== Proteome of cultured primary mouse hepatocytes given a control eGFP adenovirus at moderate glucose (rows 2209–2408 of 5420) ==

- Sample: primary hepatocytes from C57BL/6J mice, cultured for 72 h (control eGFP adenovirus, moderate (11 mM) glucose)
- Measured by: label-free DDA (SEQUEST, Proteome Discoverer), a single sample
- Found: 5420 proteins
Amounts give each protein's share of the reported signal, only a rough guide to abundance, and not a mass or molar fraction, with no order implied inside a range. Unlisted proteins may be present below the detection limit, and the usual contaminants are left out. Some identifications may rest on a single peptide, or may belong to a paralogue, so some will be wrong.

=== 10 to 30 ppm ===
- Abraxas2
- Acbd3
- Acox3
- Actl6a
- Afmid
- Agps
- Alg2
- Amfr
- Apip
- Apol7a
- Appl1
- Arf1
- Arpp19
- Arsb
- Asrgl1
- Babam2
- Bag2
- Bola3
- Bri3bp
- Btf3l4
- Casp8
- Cbx1
- Ccdc93
- Cd82
- Cdc5l
- Cdh1
- Cdk11b
- Cdk6
- Clip1
- Cmah
- Cmtr1
- Cnot1
- Coa3
- Commd3
- Copz1
- Cpped1
- Cpsf6
- Cr1l
- Crk
- Crybb3
- Cryl1
- Cryzl2
- Cyp2b10
- Cyp8b1
- Denr
- Dera
- Dhrs11
- Dis3
- Dnajb12
- Dnajc2
- Dnajc8
- Dph1
- Drg2
- Dut
- Edc4
- Epb41l5
- Epn1
- Erh
- Esyt1
- F10
- Fkbp8
- Frmd8
- Gbf1
- Gimap4
- Gsk3b
- Gtf2f2
- Gtpbp4
- Gyg1
- H2-Q10
- Hax1
- Hnrnpdl
- Hs1bp3
- Htra2
- Irf3
- Ist1
- Kctd1
- Klc4
- Klf11
- Lancl1
- Ldah
- Lipt1
- Llgl2
- Lsm4
- Luc7l2
- Macf1
- Man1a
- Man2b2
- Mesd
- Mipep
- Mob1b
- Mocos
- Mospd2
- Mpp1
- Mrpl14
- Mrpl18
- Mrpl19
- Mrpl44
- Mrps2
- Mrps28
- Mrrf
- Mrto4
- mt-Co3
- Mt-Cyb
- Myh10
- Naa12
- Nagk
- Napa
- Napg
- Nat10
- Ncbp2as2
- Nhlrc2
- Nip7
- Nmnat1
- Nudt9
- Nup155
- Ociad2
- Opa3
- Oxnad1
- P4ha2
- Pakap
- Pam16
- Pcdh1
- Pdk1
- Pes1
- Pex11a
- Pex7
- Pfkm
- Pithd1
- Plbd2
- Plod1
- Pnpla8
- Poldip3
- Polr1c
- Ppfibp2
- Ppp1r11
- Ppt1
- Prkaa1
- Prkag1
- Prrc2c
- Ptpn12
- Rab5b
- Rai14
- Rbbp4
- Rbp4
- Rbpms2
- Rcc2
- Ric8a
- Riox2
- Sap18b
- Sarnp
- Sart3
- Sdf2l1
- Sec16a
- Serpinb6b
- Serpinb9
- Sf1
- Sf3a2
- Sh3bgrl
- Skp1
- Slc25a21
- Slc25a25
- Slc37a4
- Slc4a4
- Snrpa1
- Sqle
- St3gal1
- Stat2
- Stau1
- Stx7
- Stxbp3
- Tapbp
- Tax1bp3
- Tbrg4
- Thoc2l
- Timm21
- Timm9
- Tm7sf2
- Tmem19
- Tmem258
- Tmlhe
- Tmx3
- Tnpo3
- Tomm20
- Tor1aip1
- Tradd
- Trim25
- Ttc33
- Uap1
- Ube4a
- Ubxn4
- Ufd1
- Usp16
- Wars1
- Wdr12
- Wdr73
- Xpot
- Ythdf3
- Zbtb8os
- Zfr
- Znrd2